V5ICQ8 Putative substrate adhesion-dependent cell spreading, Ixodes ricinus

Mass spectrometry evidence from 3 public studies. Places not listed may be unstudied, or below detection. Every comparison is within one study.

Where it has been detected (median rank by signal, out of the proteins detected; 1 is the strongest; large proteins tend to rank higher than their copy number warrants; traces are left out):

midgut	no. 110 of 800 (3 studies, 67 to 160)

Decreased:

midgut of adult female Ixodes ricinus ticks; 3 days of feeding vs unfed: 2.8-fold (n=3)
midgut of adult female Ixodes ricinus ticks; 5 days of feeding vs unfed: 2.2-fold (n=3)
midgut of adult female Ixodes ricinus ticks; 4 days after detachment vs unfed: 3.1-fold (n=3)